Cell surface glycoproteins of human L363 multiple myeloma cells (1 to 492 of 2953)

Live L363 myeloma cells had their surface glycans oxidised with periodate and tagged with biotin hydrazide. The labelled proteins were then enriched on neutravidin beads and identified by mass spectrometry. These are the parental cells, not the proteasome inhibitor-resistant derivatives.

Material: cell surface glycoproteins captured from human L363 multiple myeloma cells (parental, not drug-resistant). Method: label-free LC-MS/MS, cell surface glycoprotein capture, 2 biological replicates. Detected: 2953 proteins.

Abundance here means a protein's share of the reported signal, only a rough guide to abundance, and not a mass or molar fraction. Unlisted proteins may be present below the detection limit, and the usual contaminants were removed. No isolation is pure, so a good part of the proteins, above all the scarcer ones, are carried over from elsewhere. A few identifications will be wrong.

SLC3A2 | 3%, annotated in: apical cell membrane and cell membrane
VIM | 2.6%, annotated in: cytoplasm and cytoskeleton
SLC25A5 | 2.3%, annotated in: mitochondrion and membrane
HSP90B1 | 2.2%, annotated in: endoplasmic reticulum and sarcoplasmic reticulum lumen
HLA-B | 2%, annotated in: cell membrane and endoplasmic reticulum
CD48 | 1.8%, annotated in: cell membrane and membrane raft
TFRC | 1.8%, annotated in: cell membrane and melanosome
ATP1A1 | 1.8%, annotated in: cell membrane and basolateral cell membrane
TUBA1B | 1.6%, annotated in: cytoplasm and cytoskeleton
ACTB | 1.6%, annotated in: cytoplasm and cytoskeleton
ATP5F1A | 1.5%, annotated in: mitochondrion and cell membrane
ATP1B3 | 1.5%, annotated in: apical cell membrane and basolateral cell membrane
HLA-A | 1.5%, annotated in: cell membrane and endoplasmic reticulum
TUBB4B | 1.4%, annotated in: cytoplasm and cytoskeleton
ICAM1 | 1.2%, annotated in: membrane
HSP90AB1 | 1%, annotated in: cytoplasm and melanosome
EEF1A1/EEF1A1P5 | 0.99%, annotated in: cytoplasm and nucleus
BSG | 0.98%, annotated in: melanosome and cell membrane
RPS9 | 0.79%, annotated in: cytoplasm and nucleus
ICAM3 | 0.78%, annotated in: membrane
PRKDC | 0.75%, annotated in: nucleus and nucleolus
CD47 | 0.75%, annotated in: cell membrane
HSPA5 | 0.72%, annotated in: endoplasmic reticulum and melanosome
RPS3 | 0.7%, annotated in: cytoplasm and nucleus
CANX | 0.7%, annotated in: endoplasmic reticulum and mitochondrion
SLC1A5 | 0.7%, annotated in: cell membrane and melanosome
TRPV2 | 0.65%, annotated in: cell membrane and cytoplasm
GAPDH | 0.6%, annotated in: cytoplasm and cytosol
SLC7A5 | 0.56%, annotated in: apical cell membrane and cell membrane
ITGA4 | 0.54%, annotated in: membrane
RPL4 | 0.53%, annotated in: cytoplasm
GANAB | 0.53%, annotated in: endoplasmic reticulum and Golgi
RPS2 | 0.47%, annotated in: cytoplasm and nucleus
SDC1 | 0.46%, annotated in: membrane and secreted
BST2 | 0.46%, annotated in: Golgi and cell membrane
TXNDC5 | 0.46%, annotated in: endoplasmic reticulum
CALR | 0.44%, annotated in: endoplasmic reticulum and cytoplasm
HSPA8 | 0.44%, annotated in: cytoplasm and melanosome
SLC38A5 | 0.42%, annotated in: cell membrane
RPL21 | 0.42%, annotated in: cytoplasm and cytosol
RPS11 | 0.42%, annotated in: cytoplasm and nucleus
RPL28 | 0.41%, annotated in: cytoplasm
SLC1A4 | 0.39%, annotated in: membrane and melanosome
ATP5F1B | 0.38%, annotated in: mitochondrion
HSPA9 | 0.38%, annotated in: mitochondrion and nucleus
IGSF8 | 0.36%, annotated in: cell membrane
RPL10 | 0.35%, annotated in: cytoplasm
RPN1 | 0.35%, annotated in: endoplasmic reticulum and melanosome
SULF2 | 0.35%, annotated in: endoplasmic reticulum and Golgi
NAMPT | 0.34%, annotated in: nucleus and cytoplasm
TUFM | 0.34%, annotated in: mitochondrion
RPS3A | 0.34%, annotated in: cytoplasm and nucleus
H4C1 | 0.34%, annotated in: nucleus and chromosome
PDIA3 | 0.33%, annotated in: endoplasmic reticulum and melanosome
HNRNPU | 0.33%, annotated in: nucleus and chromosome
RAN | 0.33%, annotated in: nucleus and cytoplasm
UQCRC2 | 0.32%, annotated in: mitochondrion
PKM | 0.32%, annotated in: cytoplasm and nucleus
MYH9 | 0.32%, annotated in: cytoplasm and cytoskeleton
SELPLG | 0.32%, annotated in: membrane
RPL13 | 0.3%, annotated in: cytoplasm
ABCC1 | 0.3%, annotated in: cell membrane and basolateral cell membrane
CD38 | 0.3%, annotated in: cell surface and membrane
FLRT3 | 0.3%, annotated in: cell membrane and presynaptic cell membrane
RPL18A | 0.29%, annotated in: cytoplasm
SLC12A2 | 0.29%, annotated in: basolateral cell membrane
HSPD1 | 0.29%, annotated in: mitochondrion
EEF2 | 0.29%, annotated in: cytoplasm and nucleus
CLTC | 0.28%, annotated in: cytoplasmic vesicle membrane and membrane
HYOU1 | 0.28%, annotated in: endoplasmic reticulum
B2M | 0.28%, annotated in: secreted and cell surface
PHB2 | 0.26%, annotated in: mitochondrion and cytoplasm
RPL23 | 0.26%, annotated in: cytoplasm
RPL11 | 0.26%, annotated in: nucleus and nucleolus
PPIA | 0.25%, annotated in: cytoplasm and secreted
RPL17 | 0.25%, annotated in: cytoplasm
RPL7 | 0.25%, annotated in: cytoplasm
RPS15A | 0.25%, annotated in: cytoplasm and nucleus
ITGB1 | 0.24%, annotated in: cell membrane and cell projection
ATP5F1C | 0.24%, annotated in: mitochondrion
TUBB | 0.24%, annotated in: cytoplasm and cytoskeleton
EPRS1 | 0.23%, annotated in: cytoplasm and cytosol
H2BC21/H2BC3/H2BC17/… | 0.22%, annotated in: nucleus and chromosome
RPS16 | 0.22%, annotated in: cytoplasm and nucleus
ABCC4 | 0.22%, annotated in: basolateral cell membrane and apical cell membrane
SLC4A2 | 0.22%, annotated in: apical cell membrane and basolateral cell membrane
IMMT | 0.21%, annotated in: mitochondrion
HSPB1 | 0.21%, annotated in: cytoplasm and nucleus
DYNC1H1 | 0.2%, annotated in: cytoplasm and cytoskeleton
IARS1 | 0.2%, annotated in: cytoplasm and cytosol
P4HB | 0.2%, annotated in: endoplasmic reticulum and melanosome
RPL3 | 0.19%, annotated in: nucleus and nucleolus
LMAN2 | 0.19%, annotated in: endoplasmic reticulum and Golgi
RPL18 | 0.19%, annotated in: cytoplasm and cytosol
RPL24 | 0.19%, annotated in: cytoplasm
RPS23 | 0.18%, annotated in: cytoplasm and cytosol
ICAM2 | 0.18%, annotated in: membrane and cell projection
RPS14 | 0.16%, annotated in: cytoplasm and nucleus
CD74 | 0.16%, annotated in: cell membrane and endoplasmic reticulum
SLC29A1 | 0.16%, annotated in: basolateral cell membrane and apical cell membrane
GGT1 | 0.16%, annotated in: cell membrane
PARP1 | 0.16%, annotated in: chromosome and nucleus
RPS6 | 0.16%, annotated in: cytoplasm and nucleus
MCM7 | 0.16%, annotated in: nucleus and chromosome
FASN | 0.15%, annotated in: cytoplasm and melanosome
ANXA6 | 0.15%, annotated in: cytoplasm and melanosome
RPL26 | 0.15%, annotated in: cytoplasm
SLC25A3 | 0.15%, annotated in: mitochondrion
SLAMF7 | 0.15%, annotated in: membrane
KHDRBS1 | 0.15%, annotated in: nucleus and cytoplasm
ITGB7 | 0.15%, annotated in: cell membrane
GCN1 | 0.15%, annotated in: cytoplasm
CNTN1 | 0.14%, annotated in: cell membrane
ARHGEF2 | 0.14%, annotated in: cytoplasm and cytoskeleton
NPM1 | 0.14%, annotated in: nucleus and nucleolus
H2AC20/H2AC18/H2AC14/… | 0.14%, annotated in: nucleus and chromosome
FLNA | 0.13%, annotated in: cytoplasm and cell cortex
ENO1 | 0.13%, annotated in: cytoplasm and cell membrane
PGK1 | 0.13%, annotated in: cytoplasm and cytosol
TECR | 0.13%, annotated in: endoplasmic reticulum
PHB1 | 0.13%, annotated in: mitochondrion and nucleus
DARS1 | 0.13%, annotated in: cytoplasm and cytosol
CD28 | 0.13%, annotated in: cell membrane and cell surface
NOP56 | 0.13%, annotated in: nucleus and nucleolus
RPL15 | 0.12%, annotated in: cytoplasm
HLA-C | 0.12%, annotated in: cell membrane and endoplasmic reticulum
COPA | 0.12%, annotated in: cytoplasm and Golgi
LMAN1 | 0.12%, annotated in: endoplasmic reticulum and Golgi
RACK1 | 0.12%, annotated in: cell membrane and cytoplasm
HNRNPH1 | 0.12%, annotated in: nucleus and nucleoplasm
AHNAK | 0.12%, annotated in: nucleus
COPB1 | 0.12%, annotated in: cytoplasm and Golgi
ACTC1/ACTA1/ACTG2/… | 0.12%, annotated in: cytoplasm and cytoskeleton
RPL27A | 0.12%, annotated in: cytoplasm
ATAD3A | 0.12%, annotated in: mitochondrion
FBL | 0.12%, annotated in: nucleus and nucleolus
STT3A | 0.12%, annotated in: endoplasmic reticulum
ATP11C | 0.12%, annotated in: cell membrane and endoplasmic reticulum
PHGDH | 0.12%
H3C1/H3-4 | 0.11%, annotated in: nucleus and chromosome
RPL7A | 0.11%, annotated in: cytoplasm
LGALS1 | 0.11%, annotated in: secreted and extracellular space
COPG1 | 0.11%, annotated in: cytoplasm and Golgi
PIEZO1 | 0.11%, annotated in: endoplasmic reticulum and cell membrane
MAN2A1 | 0.11%, annotated in: Golgi
SLC30A1 | 0.1%, annotated in: cell membrane and basolateral cell membrane
KLRG2 | 0.1%, annotated in: membrane
MDH2 | 0.1%, annotated in: mitochondrion
SPN | 0.1%, annotated in: membrane and cell projection
PTPRA | 0.1%, annotated in: cell membrane and cell junction
SND1 | 0.1%, annotated in: cytoplasm and nucleus
RPL19 | 0.1%, annotated in: cytoplasm
CKAP4 | 0.099%, annotated in: endoplasmic reticulum and cell membrane
HNRNPM | 0.099%, annotated in: nucleus and nucleolus
SLC7A1 | 0.099%, annotated in: cell membrane
RPS8 | 0.095%, annotated in: cytoplasm and membrane
ROBO1 | 0.095%, annotated in: cell membrane and cell projection
COX5A | 0.093%, annotated in: mitochondrion
CFL1 | 0.093%, annotated in: nucleus and cytoplasm
NNT | 0.092%, annotated in: mitochondrion
NPTN | 0.092%, annotated in: cell membrane and postsynaptic density
VDAC2 | 0.092%, annotated in: mitochondrion and membrane
TENM3 | 0.091%, annotated in: cell membrane and cell projection
RPL13A | 0.089%, annotated in: cytoplasm
DDX5 | 0.089%, annotated in: nucleus and nucleolus
LARS1 | 0.089%, annotated in: cytoplasm
RPS27 | 0.089%, annotated in: cytoplasm and nucleus
RPL37A | 0.089%, annotated in: cytoplasm
PLXNA1 | 0.088%, annotated in: cell membrane
SCARB2 | 0.088%, annotated in: lysosome
CD70 | 0.088%, annotated in: cell membrane
CCT3 | 0.087%, annotated in: cytoplasm
MT-CO2 | 0.087%, annotated in: mitochondrion
VARS1 | 0.087%
TCP1 | 0.085%, annotated in: cytoplasm and cytosol
RPL35A | 0.084%, annotated in: cytoplasm
LRPPRC | 0.084%, annotated in: mitochondrion and nucleus
EEF1G | 0.084%
COX4I1 | 0.083%, annotated in: mitochondrion
SHMT2 | 0.083%, annotated in: mitochondrion and cytoplasm
ECH1 | 0.082%, annotated in: mitochondrion and peroxisome
ATP5MG | 0.082%, annotated in: mitochondrion
MARS1 | 0.082%, annotated in: cytoplasm and cytosol
CAND1 | 0.081%, annotated in: cytoplasm and nucleus
EIF3A | 0.081%, annotated in: cytoplasm
PCMT1 | 0.08%, annotated in: cytoplasm and cytosol
TRAP1 | 0.08%, annotated in: mitochondrion
LNPEP | 0.08%, annotated in: cell membrane and secreted
INSR | 0.079%, annotated in: cell membrane and late endosome
RARS1 | 0.079%, annotated in: cytoplasm and cytosol
RPN2 | 0.078%, annotated in: endoplasmic reticulum
ADGRL2 | 0.077%, annotated in: postsynaptic cell membrane
PPIB | 0.077%, annotated in: virion and endoplasmic reticulum
RPL34 | 0.077%, annotated in: cytoplasm and cytosol
RPL32 | 0.077%, annotated in: cytoplasm
DHX9 | 0.076%, annotated in: nucleus and nucleoplasm
NOP58 | 0.076%, annotated in: nucleus and nucleolus
GARS1 | 0.076%, annotated in: cytoplasm and cell projection
HSP90AA1 | 0.075%, annotated in: nucleus and cytoplasm
RPLP0/RPLP0P6 | 0.075%, annotated in: nucleus and cytoplasm
RPS26/RPS26P11 | 0.074%, annotated in: cytoplasm and cytosol
ATP2A2 | 0.073%, annotated in: endoplasmic reticulum and sarcoplasmic reticulum membrane
SLC25A6 | 0.073%, annotated in: mitochondrion and membrane
RPL14 | 0.072%, annotated in: cytoplasm
PRPF8 | 0.071%, annotated in: nucleus
RPS4X | 0.071%, annotated in: cytoplasm and nucleus
ERLIN2 | 0.071%, annotated in: endoplasmic reticulum
NES | 0.071%
MCM6 | 0.069%, annotated in: nucleus and chromosome
SLC9A1 | 0.069%, annotated in: cell membrane and basolateral cell membrane
KMT2C | 0.068%, annotated in: nucleus
RPS18 | 0.068%, annotated in: cytoplasm
ALDH1L2 | 0.068%, annotated in: mitochondrion
ANO6 | 0.068%, annotated in: cell membrane
HNRNPA2B1 | 0.068%, annotated in: nucleus and nucleoplasm
GLUD1/GLUD2 | 0.068%, annotated in: mitochondrion and endoplasmic reticulum
DDX39A | 0.067%, annotated in: nucleus and cytoplasm
STAT1 | 0.066%, annotated in: cytoplasm and nucleus
STT3B | 0.066%, annotated in: endoplasmic reticulum
FARSA | 0.065%, annotated in: cytoplasm
LDHA | 0.065%, annotated in: cytoplasm
CD53 | 0.064%, annotated in: cell membrane and cell junction
EIF4A1 | 0.064%, annotated in: cytoplasm and perinuclear region
RPS24 | 0.063%, annotated in: cytoplasm and nucleus
RPL5 | 0.063%, annotated in: cytoplasm and nucleus
RPS20 | 0.062%, annotated in: cytoplasm
SLC5A6 | 0.062%, annotated in: cell membrane and apical cell membrane
ACLY | 0.062%, annotated in: cytoplasm and cytosol
RPS7 | 0.062%, annotated in: cytoplasm and cytoskeleton
PRKCSH | 0.062%, annotated in: endoplasmic reticulum
MFGE8 | 0.062%, annotated in: membrane and secreted
DLAT | 0.062%, annotated in: mitochondrion
NUP210 | 0.062%, annotated in: nucleus and nuclear pore complex
HADHA | 0.061%, annotated in: mitochondrion
PGAM5 | 0.061%, annotated in: mitochondrion
MTHFD1 | 0.061%, annotated in: cytoplasm
ERAP1 | 0.061%, annotated in: endoplasmic reticulum
PSMD3 | 0.061%
RPL9 | 0.061%, annotated in: cytoplasm
RPLP2 | 0.06%
SFPQ | 0.06%, annotated in: nucleus and cytoplasm
PDIA4 | 0.059%, annotated in: endoplasmic reticulum and melanosome
AHCY | 0.059%, annotated in: cytoplasm and melanosome
SEC61A1 | 0.059%, annotated in: endoplasmic reticulum
SLC25A20 | 0.059%, annotated in: mitochondrion
DHX15 | 0.059%, annotated in: nucleus and nucleolus
EIF3B | 0.058%, annotated in: cytoplasm and stress granule
SLC25A4 | 0.058%, annotated in: mitochondrion and membrane
TMEM30A | 0.058%, annotated in: membrane and cell membrane
CAD | 0.057%, annotated in: cytoplasm and nucleus
ARF1/ARF3 | 0.057%, annotated in: Golgi and synapse
SSR4 | 0.057%, annotated in: endoplasmic reticulum
RPS27A/UBA52/UBB/… | 0.057%, annotated in: cytoplasm and nucleus
NUCB1 | 0.057%, annotated in: Golgi and cytoplasm
AP3B1 | 0.056%, annotated in: cytoplasmic vesicle and clathrin-coated vesicle membrane
GPC6 | 0.056%, annotated in: cell membrane and secreted
NDUFA9 | 0.056%, annotated in: mitochondrion
SMARCA5 | 0.056%, annotated in: nucleus and chromosome
RPL38 | 0.056%, annotated in: cytoplasm
DDX21 | 0.055%, annotated in: nucleus and nucleolus
CCT8 | 0.055%, annotated in: cytoplasm and cytoskeleton
CCT4 | 0.055%, annotated in: cytoplasm and melanosome
HNRNPC | 0.055%, annotated in: nucleus
UBA1 | 0.054%, annotated in: cytoplasm and mitochondrion
MCM4 | 0.054%, annotated in: nucleus and chromosome
QARS1 | 0.054%, annotated in: cytoplasm and cytosol
HADHB | 0.054%, annotated in: mitochondrion and endoplasmic reticulum
XPO1 | 0.054%, annotated in: cytoplasm and nucleus
NPEPPS | 0.054%, annotated in: cytoplasm and cytosol
RAB1B/RAB1C | 0.053%, annotated in: cytoplasm and membrane
SMC1A | 0.053%, annotated in: nucleus and chromosome
NCLN | 0.052%, annotated in: endoplasmic reticulum
LY75 | 0.052%, annotated in: membrane
F11R | 0.052%, annotated in: cell junction and tight junction
KIF1B/KIF1A | 0.052%, annotated in: cytoplasm and cytoskeleton
LRRC8D | 0.052%, annotated in: cell membrane and endoplasmic reticulum
NOMO1 | 0.052%, annotated in: endoplasmic reticulum
SCARB1 | 0.052%, annotated in: cell membrane and membrane
CD58 | 0.051%, annotated in: cell membrane
SNRNP200 | 0.051%, annotated in: nucleus
MAP2K2 | 0.051%, annotated in: cytoplasm and membrane
RPL12 | 0.05%, annotated in: cytoplasm
RPL10A | 0.05%, annotated in: cytoplasm
CYC1 | 0.05%, annotated in: mitochondrion
HLA-DRB1 | 0.05%, annotated in: cell membrane and endoplasmic reticulum
MOGS | 0.049%, annotated in: endoplasmic reticulum
VDAC3 | 0.049%, annotated in: mitochondrion and membrane
LBR | 0.049%, annotated in: nucleus and endoplasmic reticulum
SLC4A7 | 0.049%, annotated in: basolateral cell membrane and apical cell membrane
PLXNB2 | 0.049%, annotated in: cell membrane
MPZL1 | 0.049%, annotated in: membrane
NDUFS3 | 0.048%, annotated in: mitochondrion
CALU | 0.048%, annotated in: endoplasmic reticulum and Golgi
NDUFS1 | 0.048%, annotated in: mitochondrion
PFN1 | 0.048%, annotated in: cytoplasm and cytoskeleton
SFXN1 | 0.047%, annotated in: mitochondrion
MATR3 | 0.047%, annotated in: nucleus
SF3B1 | 0.047%, annotated in: nucleus
SLITRK5 | 0.047%, annotated in: membrane
SLC25A12 | 0.047%, annotated in: mitochondrion
DDOST | 0.046%, annotated in: endoplasmic reticulum
VWA8 | 0.046%, annotated in: mitochondrion and peroxisome
LAMP1 | 0.046%, annotated in: lysosome and endosome membrane
PDCD6IP | 0.046%, annotated in: cytoplasm and cytosol
CD99 | 0.046%, annotated in: membrane
ACO2 | 0.046%, annotated in: mitochondrion
ERGIC1 | 0.046%, annotated in: endoplasmic reticulum and Golgi
RPL8 | 0.045%, annotated in: cytoplasm
NUP93 | 0.045%, annotated in: nucleus and nuclear pore complex
GFPT1 | 0.045%
LRRC8A | 0.045%, annotated in: cell membrane and lysosome
SMC3 | 0.045%, annotated in: nucleus and chromosome
HNRNPL | 0.044%, annotated in: nucleus and nucleoplasm
PRDX1 | 0.044%, annotated in: cytoplasm and melanosome
ACAT1 | 0.044%, annotated in: mitochondrion
SLC44A1 | 0.044%, annotated in: cell membrane and mitochondrion
CDK1 | 0.044%, annotated in: nucleus and cytoplasm
LONP1 | 0.044%, annotated in: mitochondrion
ERP44 | 0.044%, annotated in: endoplasmic reticulum
RANBP2 | 0.044%, annotated in: nucleus and nuclear pore complex
DNAJB11 | 0.043%, annotated in: endoplasmic reticulum
SLC31A1 | 0.043%, annotated in: cell membrane and early endosome membrane
DAG1 | 0.043%, annotated in: secreted and extracellular space
TMED10 | 0.043%, annotated in: endoplasmic reticulum and Golgi
VCP | 0.043%, annotated in: cytoplasm and cytosol
CLPTM1L | 0.043%, annotated in: endoplasmic reticulum
RPL6 | 0.043%, annotated in: cytoplasm and cytosol
HNRNPA1/HNRNPA1L2 | 0.042%, annotated in: nucleus and cytoplasm
KARS1 | 0.042%, annotated in: cytoplasm and cytosol
PRDX3 | 0.042%, annotated in: mitochondrion and cytoplasm
CAPN1 | 0.042%, annotated in: cytoplasm and cell membrane
CCT5 | 0.042%, annotated in: cytoplasm and cytoskeleton
TNPO3 | 0.042%, annotated in: nucleus and cytoplasm
RPSA | 0.042%, annotated in: cell membrane and cytoplasm
MX1 | 0.042%, annotated in: cytoplasm and endoplasmic reticulum
LDHB | 0.041%, annotated in: cytoplasm and mitochondrion
PTPRS | 0.041%, annotated in: cell membrane and cell projection
GLDC | 0.041%, annotated in: mitochondrion
AHSA1 | 0.041%, annotated in: cytoplasm and cytosol
OAT | 0.041%, annotated in: mitochondrion
KPNB1 | 0.041%, annotated in: cytoplasm and nucleus
DDX17 | 0.041%, annotated in: nucleus and nucleolus
GLS | 0.041%, annotated in: mitochondrion and cytoplasm
CCR10 | 0.041%, annotated in: cell membrane
LSAMP | 0.041%, annotated in: cell membrane
COPB2 | 0.04%, annotated in: cytoplasm and cytosol
HLA-DRA | 0.04%, annotated in: cell membrane and endoplasmic reticulum
SLC25A13 | 0.04%, annotated in: mitochondrion
CCT2 | 0.04%, annotated in: cytoplasm
SPTBN1 | 0.04%, annotated in: cytoplasm and cytoskeleton
CD99L2 | 0.039%, annotated in: cell membrane and cell junction
EIF2S3/EIF2S3B | 0.039%, annotated in: cytoplasm and cytosol
PRPS1 | 0.039%
TLN1 | 0.039%, annotated in: cell projection and ruffle membrane
XRCC6 | 0.039%, annotated in: nucleus and chromosome
PABPC1/PABPC3 | 0.039%, annotated in: cytoplasm and stress granule
SSR1 | 0.039%, annotated in: endoplasmic reticulum
ELAVL1 | 0.039%, annotated in: cytoplasm and nucleus
RPL27 | 0.038%, annotated in: cytoplasm and cytosol
CNNM3 | 0.038%, annotated in: cell membrane
MCM5 | 0.038%, annotated in: nucleus and chromosome
NUP205 | 0.038%, annotated in: nucleus and nuclear pore complex
SLC1A3 | 0.038%, annotated in: cell membrane
NDUFS2 | 0.038%, annotated in: mitochondrion
ADAR | 0.038%, annotated in: cytoplasm and nucleus
EIF3C/EIF3CL | 0.038%, annotated in: cytoplasm
GALNT2 | 0.038%, annotated in: Golgi and secreted
PDIA6 | 0.038%, annotated in: endoplasmic reticulum and cell membrane
SLC39A14 | 0.038%, annotated in: cell membrane and apical cell membrane
LMNB1 | 0.037%, annotated in: nucleus
RAP1A/RAP1B/RAP1BL | 0.037%, annotated in: cell membrane and cytoplasm
GNAI2 | 0.037%, annotated in: cytoplasm and cytoskeleton
UQCRC1 | 0.037%, annotated in: mitochondrion
AARS1 | 0.037%, annotated in: cytoplasm and nucleus
RBM14 | 0.037%, annotated in: nucleus and nucleolus
LRRC59 | 0.037%, annotated in: microsome membrane and endoplasmic reticulum
HSD17B12 | 0.036%, annotated in: endoplasmic reticulum
UBR4 | 0.036%, annotated in: cytoplasm and cytoskeleton
SPG7 | 0.036%, annotated in: mitochondrion
NECTIN1 | 0.036%, annotated in: cell membrane and cell junction
SPCS3 | 0.036%, annotated in: endoplasmic reticulum
IARS2 | 0.035%, annotated in: mitochondrion
HNRNPD | 0.035%, annotated in: nucleus and cytoplasm
CLIC1 | 0.035%, annotated in: nucleus and cytoplasm
SAMHD1 | 0.035%, annotated in: nucleus and chromosome
NONO | 0.035%, annotated in: nucleus and nucleolus
HLA-DQB1 | 0.034%, annotated in: cell membrane and endoplasmic reticulum
SLC38A1 | 0.034%, annotated in: cell membrane
CXCR4 | 0.034%, annotated in: cell membrane and cell junction
RAB3GAP2 | 0.034%, annotated in: cytoplasm and endoplasmic reticulum
ATP13A1 | 0.034%, annotated in: endoplasmic reticulum
EHD1 | 0.034%, annotated in: recycling endosome membrane and early endosome membrane
RPL22 | 0.034%, annotated in: cytoplasm
PSMD2 | 0.034%
CADM1 | 0.034%, annotated in: cell membrane and synapse
PCK2 | 0.034%, annotated in: mitochondrion
PSMC5 | 0.034%, annotated in: cytoplasm and nucleus
DKC1 | 0.034%, annotated in: nucleus and nucleolus
RRP12 | 0.033%, annotated in: nucleus and nucleolus
PFKP | 0.033%, annotated in: cytoplasm
NCL | 0.033%, annotated in: nucleus and nucleolus
ATP5PB | 0.033%, annotated in: mitochondrion
HNRNPF | 0.033%, annotated in: nucleus and nucleoplasm
RRBP1 | 0.032%, annotated in: endoplasmic reticulum
RAB7A | 0.032%, annotated in: cytoplasmic vesicle and phagosome membrane
ALDH18A1 | 0.032%, annotated in: mitochondrion
XRCC5 | 0.032%, annotated in: nucleus and nucleolus
HSPE1 | 0.032%, annotated in: mitochondrion
RAB6A | 0.032%, annotated in: Golgi and cytoplasmic vesicle
SPTAN1 | 0.032%, annotated in: cytoplasm and cytoskeleton
HNRNPK | 0.032%, annotated in: cytoplasm and nucleus
MTCH2 | 0.032%, annotated in: mitochondrion
VDAC1 | 0.031%, annotated in: mitochondrion and cell membrane
SLC26A6 | 0.031%, annotated in: cell membrane and apical cell membrane
AFG3L2 | 0.031%, annotated in: mitochondrion
NDUFA10 | 0.031%, annotated in: mitochondrion
PCBP1 | 0.031%, annotated in: nucleus and cytoplasm
GOLIM4 | 0.031%, annotated in: Golgi and endosome membrane
GOLM2 | 0.031%, annotated in: membrane
CHID1 | 0.03%, annotated in: secreted and lysosome
AIMP2 | 0.03%, annotated in: cytoplasm and cytosol
UFL1 | 0.03%, annotated in: endoplasmic reticulum and cytoplasm
RPS13 | 0.03%, annotated in: cytoplasm and nucleus
DNM2 | 0.03%, annotated in: cytoplasm and cytoskeleton
ERAP2 | 0.03%, annotated in: endoplasmic reticulum
FAS | 0.029%, annotated in: cell membrane and membrane raft
ATP1A3 | 0.029%, annotated in: cell membrane
CD276 | 0.029%, annotated in: membrane
ABCF2 | 0.029%
SDHA | 0.029%, annotated in: mitochondrion
NUMA1 | 0.029%, annotated in: nucleus and nucleoplasm
NAT10 | 0.029%, annotated in: nucleus and nucleolus
EMC1 | 0.029%, annotated in: endoplasmic reticulum
TMED9 | 0.029%, annotated in: endoplasmic reticulum and Golgi
HM13 | 0.029%, annotated in: endoplasmic reticulum and membrane
MGAT1 | 0.029%, annotated in: Golgi and cytoplasm
TOP1 | 0.029%, annotated in: nucleus and nucleolus
YWHAE | 0.029%, annotated in: nucleus and cytoplasm
HNRNPR | 0.029%, annotated in: nucleus and microsome
PAICS | 0.029%
GTF2I | 0.029%, annotated in: cytoplasm and nucleus
THRAP3 | 0.028%, annotated in: nucleus and nucleoplasm
EEF1D | 0.028%, annotated in: nucleus
FDPS | 0.028%, annotated in: cytoplasm
HSPA1B/HSPA1A | 0.028%, annotated in: cytoplasm and cytoskeleton
PRPF40A | 0.028%, annotated in: nucleus
CCT6A | 0.028%, annotated in: cytoplasm
CHD4 | 0.028%, annotated in: nucleus and cytoplasm
TMED7 | 0.028%, annotated in: endoplasmic reticulum and Golgi
TUBA4A | 0.028%, annotated in: cytoplasm and cytoskeleton
LAMP2 | 0.028%, annotated in: lysosome and endosome membrane
STOML2 | 0.028%, annotated in: cell membrane and mitochondrion
AIMP1 | 0.028%, annotated in: nucleus and cytoplasm
JCHAIN | 0.028%, annotated in: secreted
ICAM5 | 0.027%, annotated in: membrane
RAC2 | 0.027%, annotated in: cytoplasm
FARSB | 0.027%, annotated in: cytoplasm
VAV1 | 0.027%
EFTUD2 | 0.027%, annotated in: nucleus
SLC25A1 | 0.027%, annotated in: mitochondrion
OPA1 | 0.027%, annotated in: mitochondrion
SLC7A6 | 0.027%, annotated in: cell membrane
TOP2A | 0.027%, annotated in: cytoplasm and nucleus
NIPSNAP1 | 0.027%, annotated in: mitochondrion
ERP29 | 0.027%, annotated in: endoplasmic reticulum and melanosome
MCM2 | 0.027%, annotated in: nucleus and chromosome
DPM1 | 0.027%, annotated in: endoplasmic reticulum
SLC39A10 | 0.027%, annotated in: cell membrane and apical cell membrane
MAGEC1 | 0.027%, annotated in: cytoplasm
LRRC8C | 0.026%, annotated in: cell membrane and endoplasmic reticulum
EIF3E | 0.026%, annotated in: cytoplasm and nucleus
PPP2R1A | 0.026%, annotated in: cytoplasm and nucleus
SMC2 | 0.026%, annotated in: nucleus and cytoplasm
SMC4 | 0.026%, annotated in: nucleus and cytoplasm
SDCBP | 0.026%, annotated in: cell junction and focal adhesion
PFKM | 0.026%, annotated in: cytoplasm
MYO1D | 0.026%, annotated in: cytoplasm and perikaryon
ALDOA | 0.025%, annotated in: cytoplasm and myofibril
SRM | 0.025%
TRAM1 | 0.025%, annotated in: endoplasmic reticulum
IDH3A | 0.025%, annotated in: mitochondrion
DDX3X/DDX3Y | 0.025%, annotated in: cell membrane and nucleus
SLC39A6 | 0.025%, annotated in: cell membrane and cell projection
ADAM22 | 0.025%, annotated in: cell membrane and cell projection
DDX46 | 0.025%, annotated in: nucleus and cajal body
APRT | 0.025%, annotated in: cytoplasm
PA2G4 | 0.025%, annotated in: cytoplasm and nucleus
DCC | 0.025%, annotated in: membrane
DOCK2 | 0.025%, annotated in: endomembrane system and cytoplasm
ARF4 | 0.025%, annotated in: Golgi and membrane
TAP2 | 0.025%, annotated in: endoplasmic reticulum
IPO5 | 0.025%, annotated in: cytoplasm and nucleus

CD48, ICAM1, ICAM3, CD47, BST2 and syndecan-1 (CD138) are among the prominent surface proteins. The plasma cell ER oxidoreductase TXNDC5 also ranks high. Vimentin, tubulins and ribosomal proteins near the top are intracellular carry-over typical of this capture method.